## Zymomonas mobilis ilvD Dihydroxy-acid dehydratase

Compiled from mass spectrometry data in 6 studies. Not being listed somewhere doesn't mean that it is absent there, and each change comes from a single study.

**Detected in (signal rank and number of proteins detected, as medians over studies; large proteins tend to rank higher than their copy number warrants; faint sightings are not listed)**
- cultured cells [no. 190 of 1500 (6 studies, 170 to 280)]

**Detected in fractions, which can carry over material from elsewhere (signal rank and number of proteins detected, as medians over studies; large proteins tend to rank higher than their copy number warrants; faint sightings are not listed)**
- cultured cells, culture medium [no. 250 of 1200 (1 study)]

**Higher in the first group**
- 100% hydrolysate vs minimal medium [Zymomonas mobilis ZM4 cultures grown anaerobically]: 2.1-fold (n=3)

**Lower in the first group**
- cellobiose-adapted growth vs glucose growth [cell pellets of Zymomonas mobilis ZM4 expressing Caulobacter crescentus glycosyl hydrolase GH3]: 2.3-fold (n=3)
- cellobiose-adapted growth vs glucose growth [extracellular fraction (culture supernatant) of Zymomonas mobilis ZM4 expressing Caulobacter crescentus glycosyl hydrolase GH3]: 3.7-fold (n=3)
- 0.3 M ethanol vs untreated minimal medium [Zymomonas mobilis ZM4 cultures grown anaerobically]: 1.6-fold (n=3)